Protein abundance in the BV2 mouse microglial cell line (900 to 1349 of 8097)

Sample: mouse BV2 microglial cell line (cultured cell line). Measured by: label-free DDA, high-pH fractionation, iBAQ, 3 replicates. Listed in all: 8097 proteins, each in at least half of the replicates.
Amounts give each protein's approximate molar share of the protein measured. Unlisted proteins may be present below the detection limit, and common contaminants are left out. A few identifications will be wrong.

Cytoskeleton-associated protein 4 (Ckap4): 180 ppm; Glycine amidinotransferase, mitochondrial (Gatm): 170 ppm; Lysophosphatidylserine lipase ABHD12 (Abhd12): 170 ppm; UDP-glucuronosyltransferase 1A7 (Ugt1a7): 170 ppm; Ubiquitin carboxyl-terminal hydrolase isozyme L5 (Uchl5): 170 ppm; Coatomer subunit beta' (Copb2): 170 ppm; Cyclin-dependent kinase 1 (Cdk1): 170 ppm; Receptor expression-enhancing protein 5 (Reep5): 170 ppm; Heterogeneous nuclear ribonucleoprotein Q (Hnrnpr): 170 ppm; Splicing factor U2AF 35 kDa subunit (U2af1): 170 ppm; Sterol carrier protein 2 (Scp2): 170 ppm; Transmembrane emp24 domain-containing protein 9 (Tmed9): 170 ppm; Mitotic checkpoint protein BUB3 (Bub3): 170 ppm; Insulin-like growth factor 2 mRNA-binding protein 3 (Igf2bp3): 170 ppm; Persulfide dioxygenase ETHE1, mitochondrial (Ethe1): 170 ppm.
Adhesion G protein-coupled receptor E1 (Adgre1): 170 ppm; Eukaryotic translation initiation factor 2A (Eif2a): 170 ppm; Eukaryotic peptide chain release factor GTP-binding subunit ERF3A (Gspt1): 170 ppm; Cytochrome b-c1 complex subunit Rieske, mitochondrial (Uqcrfs1): 170 ppm; Galactose mutarotase (Galm): 170 ppm; Membrane-associated progesterone receptor component 1 (Pgrmc1): 170 ppm; ATP-binding cassette sub-family F member 1 (Abcf1): 170 ppm; Mitochondrial-processing peptidase subunit alpha (Pmpca): 170 ppm; Casein kinase II subunit alpha (Csnk2a1): 170 ppm; 3-hydroxyisobutyrate dehydrogenase, mitochondrial (Hibadh): 170 ppm; V-type proton ATPase 116 kDa subunit a 1 (Atp6v0a1): 170 ppm; Actin-related protein 2/3 complex subunit 5-like protein (Arpc5l): 170 ppm; mRNA export factor (Rae1): 170 ppm; Ganglioside GM2 activator (Gm2a): 170 ppm; Gamma-interferon-inducible lysosomal thiol reductase (Ifi30): 170 ppm.
BolA-like protein 1 (Bola1): 170 ppm; Cytosolic acyl coenzyme A thioester hydrolase (Acot7): 170 ppm; Acyl-coenzyme A thioesterase 13 (Acot13): 170 ppm; Protein SEC13 homolog (Sec13): 170 ppm; CD44 antigen (Cd44): 170 ppm; Cold shock domain-containing protein E1 (Csde1): 170 ppm; C-type lectin domain family 10 member A (Clec10a): 170 ppm; Transcriptional activator protein Pur-alpha (Pura): 170 ppm; ATP-dependent 6-phosphofructokinase, platelet type (Pfkp): 170 ppm; Importin subunit alpha-3 (Kpna4): 170 ppm; Peptidyl-prolyl cis-trans isomerase NIMA-interacting 1 (Pin1): 170 ppm; NADH dehydrogenase [ubiquinone] iron-sulfur protein 3, mitochondrial (Ndufs3): 170 ppm; Amine oxidase [flavin-containing] A (Maoa): 170 ppm; Phospholipid hydroperoxide glutathione peroxidase GPX4 (Gpx4): 170 ppm; Proteolipid protein 2 (Plp2): 160 ppm.
Histidine--tRNA ligase, cytoplasmic (Hars1): 160 ppm; Adapter Sh3bgrl (Sh3bgrl): 160 ppm; Transportin-1 (Tnpo1): 160 ppm; NADH dehydrogenase [ubiquinone] iron-sulfur protein 2, mitochondrial (Ndufs2): 160 ppm; Stomatin (Stom): 160 ppm; RNA-binding protein Raly (Raly): 160 ppm; Protein S100-A13 (S100a13): 160 ppm; Calcium load-activated calcium channel (Tmco1): 160 ppm; 26S proteasome non-ATPase regulatory subunit 9 (Psmd9): 160 ppm; Vigilin (Hdlbp): 160 ppm; Ribosome biogenesis protein WDR12 (Wdr12): 160 ppm; Ribonucleoside-diphosphate reductase large subunit (Rrm1): 160 ppm; Ubiquitin carboxyl-terminal hydrolase 5 (Usp5): 160 ppm; Nucleoplasmin-3 (Npm3): 160 ppm; NADH dehydrogenase [ubiquinone] 1 alpha subcomplex subunit 9, mitochondrial (Ndufa9): 160 ppm.
Arachidonate 5-lipoxygenase-activating protein (Alox5ap): 160 ppm; Alpha-ketoglutarate dehydrogenase component 4 (Kgd4): 160 ppm; Flap endonuclease 1 (Fen1): 160 ppm; UBX domain-containing protein 1 (Ubxn1): 160 ppm; COP9 signalosome complex subunit 4 (Cops4): 160 ppm; Thimet oligopeptidase (Thop1): 160 ppm; Peptidyl-tRNA hydrolase 2, mitochondrial (Ptrh2): 160 ppm; ATPase inhibitor, mitochondrial (Atp5if1): 160 ppm; Filamin-B (Flnb): 160 ppm; AHNAK nucleoprotein (Ahnak): 160 ppm; AP-2 complex subunit mu (Ap2m1): 160 ppm; Protein CDV3 (Cdv3): 160 ppm; cAMP-regulated phosphoprotein 19 (Arpp19): 160 ppm; Phospholipase A-2-activating protein (Plaa): 160 ppm; Exportin-1 (Xpo1): 160 ppm.
ATP-dependent RNA helicase DHX15 (Dhx15): 160 ppm; Sterol-4-alpha-carboxylate 3-dehydrogenase, decarboxylating (Nsdhl): 160 ppm; Signal recognition particle 14 kDa protein (Srp14): 160 ppm; 26S proteasome non-ATPase regulatory subunit 5 (Psmd5): 160 ppm; Small EDRK-rich factor 2 (Serf2): 160 ppm; Protein DEK (Dek): 160 ppm; U1 small nuclear ribonucleoprotein 70 kDa (Snrnp70): 160 ppm; Dihydrolipoyllysine-residue acetyltransferase component of pyruvate dehydrogenase complex, mitochondrial (Dlat): 160 ppm; Alpha-centractin (Actr1a): 160 ppm; Cytoplasmic dynein 1 light intermediate chain 1 (Dync1li1): 160 ppm; NADH dehydrogenase [ubiquinone] 1 beta subcomplex subunit 5, mitochondrial (Ndufb5): 160 ppm; 26S proteasome non-ATPase regulatory subunit 8 (Psmd8): 160 ppm; Cleavage and polyadenylation specificity factor subunit 5 (Nudt21): 160 ppm; Ubiquitin-like protein 4A (Ubl4a): 160 ppm; Mitochondrial-processing peptidase subunit beta (Pmpcb): 150 ppm.
S-phase kinase-associated protein 1 (Skp1): 150 ppm; Prostaglandin reductase 2 (Ptgr2): 150 ppm; Protein phosphatase 1 regulatory subunit 7 (Ppp1r7): 150 ppm; Heme-binding protein 1 (Hebp1): 150 ppm; Calcium/calmodulin-dependent protein kinase type 1 (Camk1): 150 ppm; Superkiller complex protein 8 (Skic8): 150 ppm; GTP:AMP phosphotransferase AK3, mitochondrial (Ak3): 150 ppm; NADH dehydrogenase [ubiquinone] 1 beta subcomplex subunit 3 (Ndufb3): 150 ppm; NADH dehydrogenase [ubiquinone] 1 alpha subcomplex subunit 2 (Ndufa2): 150 ppm; Histone-binding protein RBBP4 (Rbbp4): 150 ppm; ADP-ribosylation factor 4 (Arf4): 150 ppm; Probable rRNA-processing protein EBP2 (Ebna1bp2): 150 ppm; SUMO-activating enzyme subunit 1 (Sae1): 150 ppm; Dihydrolipoyllysine-residue succinyltransferase component of 2-oxoglutarate dehydrogenase complex, mitochondrial (Dlst): 150 ppm; Regulator of chromosome condensation (Rcc1): 150 ppm.
NADH dehydrogenase [ubiquinone] 1 subunit C2 (Ndufc2): 150 ppm; Synaptosomal-associated protein 23 (Snap23): 150 ppm; Transcriptional regulator protein Pur-beta (Purb): 150 ppm; CYFIP-related Rac1 interactor B (Cyrib): 150 ppm; Protein FAM50A (Fam50a): 150 ppm; Sialidase-1 (Neu1): 150 ppm; AP-2 complex subunit sigma (Ap2s1): 150 ppm; Coatomer subunit epsilon (Cope): 150 ppm; Non-histone chromosomal protein HMG-14 (Hmgn1): 150 ppm; Small glutamine-rich tetratricopeptide repeat-containing protein alpha (Sgta): 150 ppm; Adenosine kinase (Adk): 150 ppm; Importin-7 (Ipo7): 150 ppm; U1 small nuclear ribonucleoprotein A (Snrpa): 150 ppm; Glutamate--cysteine ligase regulatory subunit (Gclm): 150 ppm; SUMO-activating enzyme subunit 2 (Uba2): 150 ppm.
Succinate--CoA ligase [GDP-forming] subunit beta, mitochondrial (Suclg2): 150 ppm; Catechol O-methyltransferase (Comt): 150 ppm; Nucleolar and coiled-body phosphoprotein 1 (Nolc1): 150 ppm; Mitochondrial pyruvate carrier 2 (Mpc2): 150 ppm; Chromobox protein homolog 5 (Cbx5): 150 ppm; Nucleobindin-1 (Nucb1): 150 ppm; Heterogeneous nuclear ribonucleoprotein L-like (Hnrnpll): 150 ppm; Ubiquitin carboxyl-terminal hydrolase isozyme L3 (Uchl3/Uchl4): 150 ppm; Glia maturation factor beta (Gmfb): 150 ppm; Serine/arginine-rich splicing factor 6 (Srsf6): 150 ppm; Synaptophysin-like protein 1 (Sypl1): 150 ppm; Prefoldin subunit 6 (Pfdn6): 140 ppm; Leucine--tRNA ligase, cytoplasmic (Lars1): 140 ppm; Dynein light chain Tctex-type 1 (Dynlt1): 140 ppm; Succinate--CoA ligase [ADP-forming] subunit beta, mitochondrial (Sucla2): 140 ppm.
Calcium-binding protein 39 (Cab39): 140 ppm; CCHC-type zinc finger nucleic acid binding protein (Cnbp): 140 ppm; Mitochondrial dicarboxylate carrier (Slc25a10): 140 ppm; Signal peptidase complex subunit 2 (Spcs2): 140 ppm; Single-stranded DNA-binding protein, mitochondrial (Ssbp1): 140 ppm; Glutathione peroxidase 1 (Gpx1): 140 ppm; Ras-related protein Rab-21 (Rab21): 140 ppm; Leupaxin (Lpxn): 140 ppm; U6 snRNA-associated Sm-like protein LSm4 (Lsm4): 140 ppm; Ras-related protein Rab-8A (Rab8a): 140 ppm; Aspartyl aminopeptidase (Dnpep): 140 ppm; Platelet-activating factor acetylhydrolase IB subunit beta (Pafah1b1): 140 ppm; Serine/arginine-rich splicing factor 5 (Srsf5): 140 ppm; 28S rRNA (cytosine-C(5))-methyltransferase (Nop2): 140 ppm; Extended synaptotagmin-1 (Esyt1): 140 ppm.
Adenylate kinase 4, mitochondrial (Ak4): 140 ppm; H/ACA ribonucleoprotein complex subunit 3 (Nop10): 140 ppm; Long-chain-fatty-acid--CoA ligase 1 (Acsl1): 140 ppm; Peroxisomal multifunctional enzyme type 2 (Hsd17b4): 140 ppm; U6 snRNA-associated Sm-like protein LSm6 (Lsm6): 140 ppm; Sodium/potassium-transporting ATPase subunit alpha-1 (Atp1a1): 140 ppm; COP9 signalosome complex subunit 2 (Cops2): 140 ppm; COP9 signalosome complex subunit 1 (Gps1): 140 ppm; Bridging integrator 2 (Bin2): 140 ppm; Peptidyl-prolyl cis-trans isomerase F, mitochondrial (Ppif): 140 ppm; Beta-hexosaminidase subunit alpha (Hexa): 140 ppm; DNA replication licensing factor MCM7 (Mcm7): 140 ppm; EH domain-containing protein 1 (Ehd1): 140 ppm; Methionine--tRNA ligase, cytoplasmic (Mars1): 140 ppm; Gamma-aminobutyric acid receptor-associated protein-like 2 (Gabarapl2): 140 ppm.
Heme oxygenase 2 (Hmox2): 140 ppm; ADP-ribosylation factor-like protein 1 (Arl1): 140 ppm; Methionine aminopeptidase 1 (Metap1): 140 ppm; Lymphocyte-specific protein 1 (Lsp1): 140 ppm; Pyrroline-5-carboxylate reductase 3 (Pycr3): 140 ppm; Coatomer subunit gamma-1 (Copg1): 140 ppm; Uridine 5'-monophosphate synthase (Umps): 140 ppm; Interferon-induced transmembrane protein 3 (Ifitm3): 140 ppm; Endoplasmic reticulum-Golgi intermediate compartment protein 1 (Ergic1): 140 ppm; CDGSH iron-sulfur domain-containing protein 2 (Cisd2): 140 ppm; Syntaxin-binding protein 2 (Stxbp2): 140 ppm; Acylphosphatase-1 (Acyp1): 140 ppm; Coatomer subunit zeta-1 (Copz1): 140 ppm; Mitochondrial import inner membrane translocase subunit TIM50 (Timm50): 140 ppm; 14 kDa phosphohistidine phosphatase (Phpt1): 140 ppm.
RNA transcription, translation and transport factor protein (RTRAF): 140 ppm; Dynactin subunit 2 (Dctn2): 140 ppm; Sodium/potassium-transporting ATPase subunit alpha-2 (Atp1a2): 140 ppm; NADH dehydrogenase [ubiquinone] 1 beta subcomplex subunit 9 (Ndufb9): 140 ppm; Splicing factor 3B subunit 3 (Sf3b3): 140 ppm; Syntaxin-7 (Stx7): 140 ppm; Transformer-2 protein homolog beta (Tra2b): 140 ppm; U2 small nuclear ribonucleoprotein B'' (Snrpb2): 140 ppm; Rho GTPase-activating protein 1 (Arhgap1): 140 ppm; U1 small nuclear ribonucleoprotein C (Snrpc): 130 ppm; Nucleolar protein 16 (Nop16): 130 ppm; Splicing factor 1 (Sf1): 130 ppm; Lysosomal acid glucosylceramidase (Gba1): 130 ppm; Phosphoserine phosphatase (Psph): 130 ppm; Lactadherin (Mfge8): 130 ppm.
Huntingtin-interacting protein K (Hypk): 130 ppm; MICOS complex subunit MIC13 (Micos13): 130 ppm; RNA-binding protein 14 (Rbm14): 130 ppm; 60S ribosome subunit biogenesis protein NIP7 homolog (Nip7): 130 ppm; Tapasin (Tapbp): 130 ppm; Sorcin (Sri): 130 ppm; Phosphatidylinositol-binding clathrin assembly protein (Picalm): 130 ppm; ADP-ribosylation factor 5 (Arf5): 130 ppm; Protein NDRG1 (Ndrg1): 130 ppm; 5-hydroxymethyl-dUMP N-hydrolase (Dnph1): 130 ppm; Dolichyl-diphosphooligosaccharide--protein glycosyltransferase subunit STT3A (Stt3a): 130 ppm; L-xylulose reductase (Dcxr): 130 ppm; Serine hydroxymethyltransferase, cytosolic (Shmt1): 130 ppm; Ceramide synthase 2 (Cers2): 130 ppm; Guanine nucleotide-binding protein G(I)/G(S)/G(O) subunit gamma-12 (Gng12): 130 ppm.
Endophilin-B1 (Sh3glb1): 130 ppm; Ras-related GTP-binding protein C (Rragc): 130 ppm; Dihydropyrimidinase-related protein 2 (Dpysl2): 130 ppm; Beta-actin-like protein 2 (Actbl2): 130 ppm; GMP synthase [glutamine-hydrolyzing] (Gmps): 130 ppm; Twinfilin-1 (Twf1): 130 ppm; Surfeit locus protein 4 (Surf4): 130 ppm; Proteasomal ubiquitin receptor ADRM1 (Adrm1): 130 ppm; Poly [ADP-ribose] polymerase 1 (Parp1): 130 ppm; Caspase-1 (Casp1): 130 ppm; FUN14 domain-containing protein 2 (Fundc2): 130 ppm; Syntaxin-12 (Stx12): 130 ppm; 3'(2'),5'-bisphosphate nucleotidase 1 (Bpnt1): 130 ppm; Transmembrane emp24 domain-containing protein 7 (Tmed7): 130 ppm; Splicing factor 3B subunit 1 (Sf3b1): 130 ppm.
cAMP-dependent protein kinase type I-alpha regulatory subunit (Prkar1a): 130 ppm; Transmembrane protein 256 (Tmem256): 130 ppm; Sorting nexin-1 (Snx1): 130 ppm; Septin-11 (Septin11): 130 ppm; Creatine kinase B-type (Ckb): 130 ppm; U6 snRNA-associated Sm-like protein LSm8 (Lsm8): 130 ppm; ATP synthase F(0) complex subunit 8 (Mtatp8): 130 ppm; Ubiquinol-cytochrome c reductase complex assembly factor 2 (Uqcc2): 130 ppm; Far upstream element-binding protein 1 (Fubp1): 130 ppm; High mobility group protein B3 (Hmgb3): 130 ppm; Vesicle-fusing ATPase (Nsf): 130 ppm; Cytochrome c oxidase subunit 5B, mitochondrial (Cox5b): 130 ppm; General vesicular transport factor p115 (Uso1): 130 ppm; Ragulator complex protein LAMTOR3 (Lamtor3): 130 ppm; Prefoldin subunit 3 (Vbp1): 130 ppm.
Beta-2-microglobulin (B2m): 130 ppm; Tyrosine-protein phosphatase non-receptor type 1 (Ptpn1): 130 ppm; Chromobox protein homolog 1 (Cbx1): 130 ppm; Elongation factor G, mitochondrial (Gfm1): 130 ppm; Cullin-associated NEDD8-dissociated protein 1 (Cand1): 130 ppm; Vesicle transport through interaction with t-SNAREs homolog 1B (Vti1b): 130 ppm; Malignant T-cell-amplified sequence 1 (Mcts1): 130 ppm; Serine/threonine-protein phosphatase 2A 55 kDa regulatory subunit B alpha isoform (Ppp2r2a): 130 ppm; Insulin-degrading enzyme (Ide): 130 ppm; Tyrosine-protein kinase SYK (Syk): 120 ppm; Small acidic protein (Smap): 120 ppm; COP9 signalosome complex subunit 8 (Cops8): 120 ppm; MYG1 exonuclease (Myg1): 120 ppm; Mitochondrial import inner membrane translocase subunit TIM44 (Timm44): 120 ppm; Tubulin alpha-1C chain (Tuba1c): 120 ppm.
Protein phosphatase 1 regulatory subunit 14B (Ppp1r14b): 120 ppm; Myc box-dependent-interacting protein 1 (Bin1): 120 ppm; Proto-oncogene vav (Vav1): 120 ppm; Protein-L-isoaspartate(D-aspartate) O-methyltransferase (Pcmt1): 120 ppm; Multifunctional protein CAD (Cad): 120 ppm; Nuclear autoantigenic sperm protein (Nasp): 120 ppm; RNA-binding protein 39 (Rbm39): 120 ppm; NudC domain-containing protein 2 (Nudcd2): 120 ppm; 116 kDa U5 small nuclear ribonucleoprotein component (Eftud2): 120 ppm; Testin (Tes): 120 ppm; NADH dehydrogenase [ubiquinone] flavoprotein 2, mitochondrial (Ndufv2): 120 ppm; STE20-like serine/threonine-protein kinase (Slk): 120 ppm; Protein S100-A6 (S100a6): 120 ppm; DNA replication licensing factor MCM3 (Mcm3): 120 ppm; Alkyldihydroxyacetonephosphate synthase, peroxisomal (Agps): 120 ppm.
ATP-dependent RNA helicase DDX18 (Ddx18): 120 ppm; Beta-galactosidase (Glb1): 120 ppm; MARCKS-related protein (Marcksl1): 120 ppm; cAMP-dependent protein kinase catalytic subunit beta (Prkacb): 120 ppm; Vasodilator-stimulated phosphoprotein (Vasp): 120 ppm; Selenide, water dikinase 1 (Sephs1): 120 ppm; Mannose-1-phosphate guanylyltransferase catalytic subunit beta (Gmppb): 120 ppm; 6-phosphogluconolactonase (Pgls): 120 ppm; Large ribosomal subunit protein bL33m (Mrpl33): 120 ppm; Pyrroline-5-carboxylate reductase 2 (Pycr2): 120 ppm; Protein YIPF5 (Yipf5): 120 ppm; Growth hormone-inducible transmembrane protein (Ghitm): 120 ppm; DNA replication licensing factor MCM6 (Mcm6): 120 ppm; Interleukin enhancer-binding factor 2 (Ilf2): 120 ppm; NADH dehydrogenase [ubiquinone] iron-sulfur protein 4, mitochondrial (Ndufs4): 120 ppm.
OCIA domain-containing protein 1 (Ociad1): 120 ppm; Transcription elongation factor A protein 1 (Tcea1): 120 ppm; Probable ATP-dependent RNA helicase DDX17 (Ddx17): 120 ppm; Leukotriene A-4 hydrolase (Lta4h): 120 ppm; Puromycin-sensitive aminopeptidase (Npepps): 120 ppm; Small ubiquitin-related modifier 3 (Sumo3): 120 ppm; COP9 signalosome complex subunit 5 (Cops5): 120 ppm; Clathrin interactor 1 (Clint1): 120 ppm; D-dopachrome decarboxylase (Ddt): 120 ppm; Constitutive coactivator of PPAR-gamma-like protein 1 (FAM120A): 120 ppm; aldose reductase (Akr1b10): 120 ppm; Shootin-1 (Shtn1): 120 ppm; Ras-related protein Rab-18 (Rab18): 120 ppm; Dynamin-2 (Dnm2): 120 ppm; Hexokinase-1 (Hk1): 120 ppm.
Signal recognition particle subunit SRP72 (Srp72): 120 ppm; DNA replication licensing factor MCM2 (Mcm2): 120 ppm; Glutathione S-transferase 3, mitochondrial (Mgst3): 120 ppm; H/ACA ribonucleoprotein complex subunit DKC1 (Dkc1): 120 ppm; Hydroxyacyl-coenzyme A dehydrogenase, mitochondrial (Hadh): 120 ppm; Mitochondrial import receptor subunit TOM20 homolog (Tomm20): 120 ppm; Methylosome subunit pICln (Clns1a): 120 ppm; Protein RER1 (Rer1): 120 ppm; Poly(U)-binding-splicing factor PUF60 (Puf60): 120 ppm; Craniofacial development protein 1 (Cfdp1): 120 ppm; Pyridoxal phosphate homeostasis protein (Plpbp): 120 ppm; Calponin-3 (Cnn3): 110 ppm; Pyroglutamyl-peptidase 1 (Pgpep1): 110 ppm; General transcription factor IIF subunit 2 (Gtf2f2): 110 ppm; mRNA turnover protein 4 homolog (Mrto4): 110 ppm.
Reticulon-4 (Rtn4): 110 ppm; DNA-directed RNA polymerases I, II, and III subunit RPABC1 (Polr2e): 110 ppm; Dolichol-phosphate mannosyltransferase subunit 1 (Dpm1): 110 ppm; Omega-amidase NIT2 (Nit2): 110 ppm; Inositol monophosphatase 1 (Impa1): 110 ppm; Stathmin-2 (Stmn2): 110 ppm; Peptidyl-prolyl cis-trans isomerase-like 1 (Ppil1): 110 ppm; Quinone oxidoreductase (Cryz): 110 ppm; ATP-dependent RNA helicase DDX19A (Ddx19a): 110 ppm; DNA replication licensing factor MCM5 (Mcm5): 110 ppm; Retinol dehydrogenase 11 (Rdh11): 110 ppm; Oligosaccharyltransferase complex subunit OSTC (Ostc): 110 ppm; Charged multivesicular body protein 5 (Chmp5): 110 ppm; Splicing factor 3A subunit 2 (Sf3a2): 110 ppm; Phosphatidylinositol 3,4,5-trisphosphate 5-phosphatase 1 (Inpp5d): 110 ppm.
Protein MIX23 (Mix23): 110 ppm; AP-2 complex subunit alpha-1 (Ap2a1): 110 ppm; Alpha-galactosidase A (Gla): 110 ppm; Ribosome maturation protein SBDS (Sbds): 110 ppm; ATP synthase F(0) complex subunit a (Mtatp6): 110 ppm; Glutamine--fructose-6-phosphate aminotransferase [isomerizing] 1 (Gfpt1): 110 ppm; Neutrophil cytosol factor 2 (Ncf2): 110 ppm; LYR motif-containing protein 4 (Lyrm4): 110 ppm; High mobility group protein HMGI-C (Hmga2): 110 ppm; Putative RNA-binding protein Luc7-like 2 (Luc7l2): 110 ppm; U5 small nuclear ribonucleoprotein 40 kDa protein (Snrnp40): 110 ppm; Malectin (Mlec): 110 ppm; Translin-associated protein X (Tsnax): 110 ppm; Mitochondrial fission 1 protein (Fis1): 110 ppm; Ribosome-binding protein 1 (Rrbp1): 110 ppm.
Protein MEMO1 (Memo1): 110 ppm; Protein FAM136A (Fam136a): 110 ppm; Presequence protease, mitochondrial (Pitrm1): 110 ppm; Ubiquilin-1 (Ubqln1): 110 ppm; Monofunctional C1-tetrahydrofolate synthase, mitochondrial (Mthfd1l): 110 ppm; Hydroxymethylglutaryl-CoA lyase, mitochondrial (Hmgcl): 110 ppm; Protein phosphatase inhibitor 2 (Ppp1r2): 110 ppm; Chromatin target of PRMT1 protein (Chtop): 110 ppm; Gamma-aminobutyric acid receptor-associated protein (Gabarap): 110 ppm; Histone deacetylase 1 (Hdac1): 110 ppm; Transmembrane protein 33 (Tmem33): 110 ppm; Elongation factor Ts, mitochondrial (Tsfm): 110 ppm; E3 ubiquitin-protein ligase PPP1R11 (Ppp1r11): 110 ppm; Astrocytic phosphoprotein PEA-15 (Pea15): 110 ppm; Enoyl-CoA delta isomerase 1, mitochondrial (Eci1): 110 ppm.
NADH dehydrogenase [ubiquinone] 1 alpha subcomplex subunit 11 (Ndufa11): 110 ppm; HCLS1-binding protein 3 (Hs1bp3): 110 ppm; 1-phosphatidylinositol 4,5-bisphosphate phosphodiesterase gamma-2 (Plcg2): 110 ppm; ATP-dependent Clp protease proteolytic subunit, mitochondrial (Clpp): 110 ppm; Ras-related protein Rap-2c (Rap2c): 110 ppm; Osteopontin (Spp1): 110 ppm; Phosphomannomutase 2 (Pmm2): 100 ppm; Homeobox protein Rhox5 (Rhox5): 100 ppm; Glutamine amidotransferase-like class 1 domain-containing protein 3, mitochondrial (Gatd3): 100 ppm; Ran GTPase-activating protein 1 (Rangap1): 100 ppm; Serine/threonine-protein phosphatase CPPED1 (Cpped1): 100 ppm; Regulator of nonsense transcripts 1 (Upf1): 100 ppm; Neutral cholesterol ester hydrolase 1 (Nceh1): 100 ppm; Glycogen phosphorylase, brain form (Pygb): 100 ppm; Delta(3,5)-Delta(2,4)-dienoyl-CoA isomerase, mitochondrial (Ech1): 100 ppm.
SAM and SH3 domain-containing protein 3 (Sash3): 100 ppm; PEST proteolytic signal-containing nuclear protein (Pcnp): 100 ppm; BH3-interacting domain death agonist (Bid): 100 ppm; DNA replication licensing factor MCM4 (Mcm4): 100 ppm; AMP deaminase 2 (Ampd2): 100 ppm; Glycosylated lysosomal membrane protein (Glmp): 100 ppm; PHD finger-like domain-containing protein 5A (Phf5a): 100 ppm; BTB/POZ domain-containing protein KCTD12 (Kctd12): 100 ppm; Immunoglobulin-binding protein 1 (Igbp1): 100 ppm; Transmembrane protein 205 (Tmem205): 100 ppm; Protein BUD31 homolog (Bud31): 100 ppm; Developmentally-regulated GTP-binding protein 1 (Drg1): 100 ppm; Phosphoenolpyruvate carboxykinase [GTP], mitochondrial (Pck2): 100 ppm; Small ubiquitin-related modifier 1 (Sumo1): 100 ppm; Ubiquitin-like-conjugating enzyme ATG3 (Atg3): 100 ppm.
Inosine-5'-monophosphate dehydrogenase 1 (Impdh1): 100 ppm; H/ACA ribonucleoprotein complex subunit 2 (Nhp2): 100 ppm; Tubulin alpha-1A chain (Tuba1a): 100 ppm; AP-1 complex subunit mu-1 (Ap1m1): 100 ppm; Eukaryotic translation initiation factor 5B (Eif5b): 100 ppm; MICOS complex subunit Mic27 (Apool): 100 ppm; Neurolysin, mitochondrial (Nln): 100 ppm; Glutaminase kidney isoform, mitochondrial (Gls): 100 ppm; Protein arginine N-methyltransferase 5 (Prmt5): 100 ppm; NADH dehydrogenase [ubiquinone] 1 beta subcomplex subunit 7 (Ndufb7): 100 ppm; Nuclear cap-binding protein subunit 1 (Ncbp1): 100 ppm; Ran-binding protein 3 (Ranbp3): 100 ppm; Glyoxylate reductase/hydroxypyruvate reductase (Grhpr): 100 ppm; Enoyl-[acyl-carrier-protein] reductase, mitochondrial (Mecr): 100 ppm; Sorting and assembly machinery component 50 homolog (Samm50): 100 ppm.
Ferroptosis suppressor protein 1 (Aifm2): 100 ppm; Prefoldin subunit 5 (Pfdn5): 100 ppm; Protein transport protein Sec31A (Sec31a): 100 ppm; Cytochrome c oxidase subunit 6A1, mitochondrial (Cox6a1): 100 ppm; Protein phosphatase 1G (Ppm1g): 100 ppm; Splicing factor 3B subunit 6 (Sf3b6): 100 ppm; Leucine-rich repeat flightless-interacting protein 1 (Lrrfip1): 100 ppm; Isopentenyl-diphosphate Delta-isomerase 1 (Idi1): 100 ppm; N-alpha-acetyltransferase 10 (Naa10): 100 ppm; Copine-3 (Cpne3): 99 ppm; Nuclear pore complex protein Nup93 (Nup93): 99 ppm; Alpha-endosulfine (Ensa): 99 ppm; Hydroxyacylglutathione hydrolase, mitochondrial (Hagh): 99 ppm; Platelet glycoprotein 4 (Cd36): 99 ppm; Filamin-binding LIM protein 1 (Fblim1): 99 ppm.
Small ribosomal subunit protein mS23 (Mrps23): 99 ppm; Thioredoxin-related transmembrane protein 1 (Tmx1): 98 ppm; Emerin (Emd): 98 ppm; Regulation of nuclear pre-mRNA domain-containing protein 1B (Rprd1b): 98 ppm; Endoplasmic reticulum aminopeptidase 1 (Erap1): 98 ppm; Jupiter microtubule associated homolog 1 (Jpt1): 97 ppm; Acyl-protein thioesterase 2 (Lypla2): 97 ppm; Ubiquilin-2 (Ubqln2): 97 ppm; NIF3-like protein 1 (Nif3l1): 97 ppm; Ras-related protein Rap-1A (Rap1a): 97 ppm; Kinesin-1 heavy chain (Kif5b): 97 ppm; Procollagen galactosyltransferase 1 (Colgalt1): 97 ppm; Histone acetyltransferase type B catalytic subunit (Hat1): 97 ppm; Secretory carrier-associated membrane protein 1 (Scamp1): 96 ppm; Eukaryotic translation initiation factor 4 gamma 2 (Eif4g2): 96 ppm.
Ribonuclease P protein subunit p30 (Rpp30): 96 ppm; AP-1 complex subunit beta-1 (Ap1b1): 96 ppm; Peptidyl-prolyl cis-trans isomerase H (Ppih): 96 ppm; FACT complex subunit SPT16 (Supt16h): 96 ppm; Vacuolar protein-sorting-associated protein 25 (Vps25): 96 ppm; WD repeat-containing protein 91 (Wdr91): 96 ppm; Myoferlin (Myof): 96 ppm; Protein transport protein Sec23B (Sec23b): 96 ppm; FACT complex subunit SSRP1 (Ssrp1): 96 ppm; NADH dehydrogenase [ubiquinone] iron-sulfur protein 7, mitochondrial (Ndufs7): 96 ppm; Interleukin enhancer-binding factor 3 (Ilf3): 96 ppm; AP-1 complex subunit gamma-1 (Ap1g1): 95 ppm; ER membrane protein complex subunit 8 (Emc8): 95 ppm; Leucine-rich repeat-containing protein 47 (Lrrc47): 95 ppm; Ras GTPase-activating protein-binding protein 2 (G3bp2): 95 ppm.